Title: ATG16L1 Autophagy-related protein 16-1 in Homo sapiens (entries 1 to 221 of 442)

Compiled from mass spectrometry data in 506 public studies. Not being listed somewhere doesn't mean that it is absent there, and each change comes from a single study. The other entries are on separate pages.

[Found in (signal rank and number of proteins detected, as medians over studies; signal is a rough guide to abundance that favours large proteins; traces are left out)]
- mammary epithelial and breast cancer cell lines; no. 1200 of 4300 (1 study)
- renal proximal tubular epithelial cells; no. 1600 of 7500 (1 study)
- renal proximal tubular epithelial cells (Homo sapiens with BK polyomavirus); no. 1700 of 7500 (1 study)
- TIG-3 cells; no. 1700 of 6700 (1 study)
- urothelial cells; no. 1800 of 7500 (1 study)
- SNU-C5 cells (Homo sapiens with Escherichia coli); no. 2000 of 9100 (1 study)
- NCI-H1568 cells; no. 1800 of 7200 (1 study)
- KM12L4a cells; no. 1600 of 5600 (1 study)
- urothelial cells (Homo sapiens with BK polyomavirus); no. 1900 of 7500 (1 study)
- mesangial cells; no. 1800 of 6800 (1 study)
- MD55A3 cells; no. 2000 of 7700 (1 study)
- DAOY cells; no. 1900 of 7000 (1 study)
- SNU-C5 cells; no. 2100 of 8000 (1 study)
- intestinal epithelial cell monolayers; no. 1800 of 5500 (1 study)
- SK-OV-3 cells; no. 1600 of 4900 (2 studies, 1500 to 1800)
- limbal epithelial stem cells; no. 1500 of 4100 (1 study)
- BT-20 cells; no. 2200 of 8100 (1 study)
- LS180 cells; no. 2700 of 11000 (1 study)
- THP-1 macrophages (Homo sapiens with Vaccinia virus); no. 2200 of 7200 (1 study)
- coronary artery smooth muscle cells; no. 1600 of 4000 (1 study)
- KM12SM cells; no. 2100 of 6700 (1 study)
- KM12C cells; no. 2200 of 6800 (1 study)
- UM-UC-3 cells; no. 1900 of 5200 (1 study)
- kidney tubular epithelial cells; no. 2600 of 9200 (1 study)
- A549 cells (Homo sapiens with Simian adenovirus Y25 with Severe acute respiratory syndrome coronavirus 2); no. 2200 of 6400 (1 study)
- pelvis bone marrow; no. 2000 of 5500 (1 study)
- SaOS-2 cells; no. 2000 of 5400 (2 studies, 1900 to 2100)
- GP2d cells; no. 2200 of 6200 (1 study)
- SKOV3-IP1 cells; no. 2200 of 6300 (1 study)
- Panc-1 cells; no. 2200 of 6200 (6 studies, 1600 to 2700)
- HFFF-TERT fibroblasts (Homo sapiens with Human betaherpesvirus 5); no. 2400 of 7000 (2 studies, 2000 to 2700)
- mesenchymal stem cells; no. 2400 of 6900 (2 studies, 2100 to 2600)
- HFFF-TERT fibroblasts; no. 2400 of 6900 (2 studies, 2200 to 2600)
- HFFF2 cells (Homo sapiens with Human betaherpesvirus 5); no. 2400 of 6800 (1 study)
- SNU-423 cells; no. 2400 of 6600 (1 study)
- LM2 cells; no. 2500 of 7400 (1 study)
- HFFF-TERT fibroblasts (Homo sapiens with Vaccinia virus); no. 2500 of 6900 (2 studies, 2200 to 2700)
- low-grade serous ovarian cancer cells; no. 1700 of 3400 (1 study)
- GSC456 glioblastoma stem cells; no. 2500 of 7000 (1 study)
- pleura; no. 2200 of 5500 (1 study)
- foreskin fibroblasts; no. 2500 of 7200 (1 study)
- SK-MEL-28 cells; no. 3100 of 11000 (1 study)
- midbrain organoids; no. 2400 of 6300 (1 study)
- liver spheroids; no. 2300 of 5900 (1 study)
- placenta barrier model; no. 2500 of 7000 (1 study)
- iPSC-derived retinal pigment epithelium; no. 2600 of 7600 (1 study)
- CA1 region of hippocampus; no. 2200 of 5300 (1 study)
- GAMG cells; no. 2500 of 7000 (2 studies, 2300 to 2800)
- fibroblasts (Homo sapiens with human cytomegalovirus); no. 2500 of 6600 (1 study)
- QBI-293 cells; no. 2600 of 7000 (1 study)
- MFM223 and MDA-MB-231 cells; no. 2600 of 6900 (1 study)
- perirhinal cortex; no. 2200 of 4900 (1 study)
- prefrontal cortex; no. 2900 of 8500 (1 study)
- kidney tubules; no. 2200 of 5000 (1 study)
- IGROV1 cells; no. 2200 of 5200 (1 study)
- germinal vesicle oocytes; no. 2400 of 6000 (1 study)
- HCCLM3 cells; no. 2400 of 5800 (1 study)
- lung; no. 3000 of 8800 (3 studies, 2800 to 4600)
- pancreas; no. 2500 of 6200 (3 studies, 2300 to 3200)
- embryoid bodies; no. 2700 of 7200 (1 study)
- HFFF-TERT fibroblasts (Homo sapiens with human cytomegalovirus); no. 2500 of 5800 (1 study)
- 2-cell embryo; no. 2500 of 6100 (1 study)
- iPSC-derived astrocytes (Homo sapiens with JC polyomavirus); no. 2800 of 7600 (1 study)
- hTERT RPE-1 cells; no. 2700 of 7100 (3 studies, 2200 to 4500)
- 1321N1 cells; no. 3400 of 11000 (1 study)
- MRC-5 cells (Homo sapiens with Simian adenovirus Y25 with Severe acute respiratory syndrome coronavirus 2); no. 2500 of 5900 (1 study)
- cancer-associated fibroblasts; no. 2700 of 6700 (2 studies, 2200 to 3300)
- OV81.2 cells; no. 2800 of 7200 (1 study)
- MRC-5 cells; no. 2300 of 4700 (2 studies, 2100 to 2400)
- Ishikawa cells; no. 2700 of 6800 (1 study)
- hippocampus; no. 2300 of 4700 (2 studies, 1800 to 2700)
- Huh7 cells (Homo sapiens with SARS coronavirus); no. 2700 of 6500 (1 study)
- U-87 MG cells; no. 3000 of 7900 (2 studies, 2800 to 3100)
- Hep3B2.1-7 cells; no. 2700 of 6600 (1 study)
- ovarian clear cell carcinoma cells; no. 2600 of 6100 (1 study)
- D283 Med cells; no. 3300 of 9600 (1 study)
- DLD-1 cells; no. 3000 of 7800 (4 studies, 2900 to 3500)
- cholangiocytes; no. 2900 of 7500 (1 study)
- MOLM-13 cells; no. 2800 of 6600 (2 studies, 1600 to 4000)
- cancer cell lines; no. 2900 of 6900 (2 studies, 2400 to 3300)
- SW1463 cells; no. 3200 of 8600 (1 study)
- vertebra bone marrow; no. 2500 of 5400 (1 study)
- dermal microvascular endothelial cells; no. 2800 of 6500 (1 study)
- breast; no. 2600 of 5900 (1 study)
- WM239A cells; no. 2900 of 7200 (1 study)
- cerebral organoids; no. 3000 of 7500 (3 studies, 2800 to 4700)
- BT-549 cells; no. 2900 of 7000 (3 studies, 2500 to 3000)
- 1BR3-hTERT cells; no. 3000 of 7400 (1 study)
- enteroids; no. 2800 of 6300 (1 study)
- MAST109 cells; no. 3300 of 8700 (1 study)
- MM.1S cells; no. 3100 of 7600 (2 studies, 2900 to 3200)
- white matter; no. 2900 of 6900 (1 study)
- pericytes; no. 2900 of 6500 (1 study)
- KURAMOCHI cells; no. 2500 of 5100 (1 study)
- metastatic pancreatic ductal adenocarcinoma tumor; no. 3000 of 7000 (1 study)
- trophectoderm-like cells; no. 3300 of 8600 (1 study)
- entorhinal cortex; no. 2500 of 4800 (1 study)
- BT40 cells; no. 2500 of 4600 (1 study)
- SW480 and SW620 cells; no. 2200 of 3700 (1 study)
- colorectal cancer organoids; no. 2900 of 6300 (2 studies, 2300 to 3500)
- SW620 cells; no. 3100 of 7300 (2 studies)
- HepG2 cells; no. 3200 of 7700 (13 studies, middle half 2000 to 3400)
- HaCaT cells (Homo sapiens with Human alphaherpesvirus 1); no. 2800 of 5800 (1 study)
- osteoblasts; no. 3100 of 7100 (1 study)
- MCF10A cells; no. 3100 of 7300 (4 studies, 1800 to 4000)
- MIA PaCa-2 cells; no. 2900 of 6500 (6 studies, 1600 to 3600)
- cultured breast cell line; no. 3100 of 6900 (1 study)
- bronchial epithelial cells (Homo sapiens with Severe acute respiratory syndrome coronavirus 2); no. 2700 of 5400 (1 study)
- SK-MEL-2 cells; no. 3000 of 6600 (1 study)
- NIH:OVCAR-3 cells; no. 2600 of 4900 (1 study)
- Huh7 cells (Homo sapiens with MERS coronavirus); no. 3000 of 6900 (1 study)
- colon; no. 2700 of 5600 (2 studies, 1400 to 4100)
- RPE1 cells; no. 2600 of 5100 (2 studies, 2400 to 2900)
- valve interstitial cells; no. 3200 of 7600 (1 study)
- MDA-MB-468 cells; no. 3000 of 6700 (3 studies, 2000 to 3400)
- HFFF2 cells; no. 3000 of 6700 (1 study)
- JHOC-5 cells; no. 3100 of 6900 (2 studies, 2700 to 3500)
- keratinocytes; no. 2400 of 4200 (1 study)
- osteosarcoma cells; no. 3100 of 7100 (1 study)
- hESC-derived organoids; no. 3100 of 7200 (1 study)
- SNU-387 cells; no. 3000 of 6300 (2 studies, 2700 to 3200)
- A673 cells; no. 2900 of 5900 (2 studies)
- giant cell tumor of bone cells; no. 3100 of 7000 (1 study)
- K029A cells; no. 3000 of 6300 (1 study)
- bronchial epithelial cells; no. 2800 of 5500 (1 study)
- Hs 578T cells; no. 2800 of 5500 (1 study)
- A549-ACE2 cells (Homo sapiens with Severe acute respiratory syndrome coronavirus 2); no. 2900 of 6000 (2 studies, 2600 to 3200)
- pancreatic stroma; no. 2700 of 5300 (1 study)
- bronchial epithelial cells (Homo sapiens with Severe acute respiratory syndrome-related coronavirus); no. 2800 of 5400 (1 study)
- LX-2 cells; no. 3200 of 7300 (2 studies, 2700 to 3700)
- HCT116 cells; no. 3100 of 6700 (19 studies, middle half 2300 to 3700)
- NCI-H2030 cells; no. 2800 of 5600 (2 studies, 2400 to 3300)
- blood neutrophils; no. 2400 of 3900 (2 studies, 1500 to 3300)
- A-498 cells; no. 3300 of 7400 (1 study)
- A549 cells; no. 3300 of 7200 (17 studies, middle half 3000 to 3700)
- HT-1080 cells; no. 3500 of 8500 (2 studies, 3500 to 3600)
- A2780 cells; no. 3300 of 7300 (3 studies, 2800 to 4200)
- cardiac organoids; no. 3100 of 6600 (1 study)
- bone marrow mesenchymal stem cells; no. 3200 of 7100 (1 study)
- Mast97 cells; no. 3600 of 8700 (1 study)
- Huh7 cells; no. 3400 of 7600 (7 studies, 1400 to 4700)
- HUVEC-CS cells; no. 3000 of 5900 (1 study)
- THP-1 cells; no. 3000 of 6000 (8 studies, middle half 2300 to 3400)
- pericytes (Homo sapiens with Human immunodeficiency virus 1 with Severe acute respiratory syndrome coronavirus 2); no. 3100 of 6500 (1 study)
- Calu-3 cells (Homo sapiens with Severe acute respiratory syndrome coronavirus 2); no. 3400 of 7400 (3 studies, 1900 to 3400)
- luminal progenitor cells; no. 3000 of 5800 (1 study)
- cervical squamous cell carcinoma cells; no. 3100 of 6300 (1 study)
- MDA-MB-231 cells; no. 3100 of 6400 (13 studies, middle half 2900 to 3500)
- CaOV3 cells; no. 2800 of 5000 (1 study)
- SUM159PT cells; no. 3200 of 6400 (3 studies, 3000 to 3800)
- pericytes (Homo sapiens with Severe acute respiratory syndrome coronavirus 2); no. 3200 of 6500 (1 study)
- NT2-D1 cells; no. 2700 of 4800 (1 study)
- embryonic stem cells; no. 3700 of 9000 (3 studies, 2800 to 4200)
- pancreatic tumor; no. 3600 of 8200 (2 studies)
- SEM cells; no. 3600 of 8100 (1 study)
- skull bone marrow; no. 2600 of 4300 (1 study)
- NB1 cells; no. 3600 of 8300 (2 studies, 3300 to 4000)
- H1299 cells; no. 3500 of 7500 (2 studies, 3300 to 3600)
- MCF-7 cells; no. 3300 of 6900 (15 studies, middle half 2600 to 4000)
- OCI-Ly1 cells; no. 3500 of 7900 (1 study)
- patient-derived tumoroids; no. 3200 of 6600 (1 study)
- U2OS cells; no. 3400 of 7000 (10 studies, middle half 3200 to 3600)
- fibroblasts; no. 3400 of 7300 (3 studies, 3100 to 4800)
- memory T cells; no. 3000 of 5500 (1 study)
- fibroblasts (Homo sapiens with Murine respirovirus); no. 3400 of 7300 (1 study)
- BT-474 cells; no. 3100 of 6100 (3 studies, 2500 to 3300)
- A549-ACE2 cells; no. 3100 of 6000 (2 studies, 2900 to 3300)
- Caco-2 cells; no. 3300 of 6800 (3 studies, 3200 to 3500)
- head and neck squamous cell carcinoma tumor; no. 3900 of 9200 (1 study)
- A549 cells (Homo sapiens with Influenza A virus); no. 3700 of 8600 (3 studies, 3200 to 3900)
- testis; no. 3100 of 5700 (1 study)
- EA.hy926 cells; no. 3600 of 7900 (2 studies, 3300 to 3900)
- COR-L24 cells; no. 3700 of 8500 (1 study)
- MCF7 and T47D cells; no. 3500 of 7400 (1 study)
- Kasumi-1 cells; no. 2400 of 3600 (2 studies, 2100 to 2800)
- A375R cells; no. 3100 of 5600 (1 study)
- HEK293T cells; no. 3500 of 7100 (16 studies, middle half 2900 to 3700)
- iPSC-derived neural cells; no. 3700 of 8300 (1 study)
- SK-BR-3 cells; no. 3100 of 5700 (2 studies, 2600 to 3600)
- A549-ACE2 cells (Homo sapiens with Severe acute respiratory syndrome-related coronavirus); no. 3100 of 5700 (1 study)
- SW480 cells; no. 3600 of 7400 (6 studies, 2800 to 5600)
- HT-29 cells; no. 3800 of 8300 (4 studies, 2900 to 4100)
- microglia; no. 3500 of 7200 (1 study)
- HPAC cells; no. 3300 of 6100 (1 study)
- A549-hACE2 cells; no. 3400 of 6700 (1 study)
- monocyte-derived macrophages; no. 3200 of 5800 (4 studies, 300 to 4000)
- HaCaT cells; no. 3800 of 8400 (3 studies, 2800 to 3900)
- A549-hACE2 cells (Homo sapiens with Severe acute respiratory syndrome coronavirus 2); no. 3400 of 6700 (1 study)
- meibomian gland carcinoma cells; no. 2600 of 3800 (1 study)
- HAP1 cells; no. 3600 of 7600 (5 studies, 2700 to 5200)
- LPS141 cells; no. 3400 of 6600 (1 study)
- NCI-H1975 cells; no. 3700 of 7900 (1 study)
- U251 cells; no. 3400 of 6600 (2 studies, 2700 to 4200)
- ES-2 cells; no. 2900 of 4800 (1 study)
- SH-SY5Y cells; no. 3700 of 8000 (10 studies, middle half 3300 to 4500)
- OKF6/TERT1 cells; no. 2700 of 4100 (1 study)
- PSN1 cells; no. 4000 of 8900 (1 study)
- T cells; no. 3000 of 5300 (2 studies, 2800 to 3300)
- jejunal enterocytes; no. 3300 of 6200 (1 study)
- vertebra; no. 3200 of 5700 (1 study)
- choroid plexus organoids; no. 3400 of 6300 (1 study)
- Calu-3 cells; no. 3600 of 7400 (2 studies, 3400 to 3800)
- LS1034 cells; no. 3800 of 7900 (1 study)
- AGS cells; no. 3100 of 5300 (3 studies, 3000 to 3500)
- HLE-B3 cells; no. 2900 of 4600 (1 study)
- tumor; no. 3400 of 6200 (1 study)
- brain microvascular endothelial cells; no. 3500 of 6500 (2 studies, 3300 to 3600)
- EBC-1 cells; no. 3600 of 7100 (1 study)
- PC-3 cells; no. 3600 of 6900 (7 studies, 2300 to 4100)
- intestinal organoid monolayers (Homo sapiens with microbial community); no. 3400 of 6300 (1 study)
- prostate cancer cells; no. 4000 of 8400 (2 studies, 3500 to 4400)
- kidney; no. 3500 of 6400 (1 study)
- THP-1 macrophages; no. 3200 of 5600 (4 studies, 2100 to 3700)
- KCNR cells; no. 4100 of 8700 (1 study)
- iPSC-derived neuronal cells; no. 3800 of 7600 (1 study)
- Ewing sarcoma cells; no. 3700 of 7300 (1 study)
- synovial membrane; no. 3600 of 7000 (1 study)
- OVCAR-8 cells; no. 3500 of 6300 (2 studies, 3300 to 3700)
- T47D cells; no. 3400 of 6200 (2 studies, 3100 to 3800)
- N/TERT keratinocytes; no. 3000 of 4700 (1 study)
- right atrium; no. 3200 of 5200 (2 studies, 2700 to 3700)